**CD630_26190 Cell-division initiation protein DivIVA in Clostridioides difficile**

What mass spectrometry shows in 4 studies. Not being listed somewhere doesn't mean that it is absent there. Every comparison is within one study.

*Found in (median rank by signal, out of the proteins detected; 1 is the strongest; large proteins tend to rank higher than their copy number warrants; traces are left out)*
- cultured cells (Clostridioides difficile with Agathobacter rectalis) | no. 350 of 1700 (1 study)
- cultured cells | no. 550 of 1600 (3 studies, 390 to 560)

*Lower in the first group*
- spores of Clostridioides difficile 630 vs vegetative cells of Clostridioides difficile 630 grown in culture; spores vs vegetative cells: 1.9× (n=3)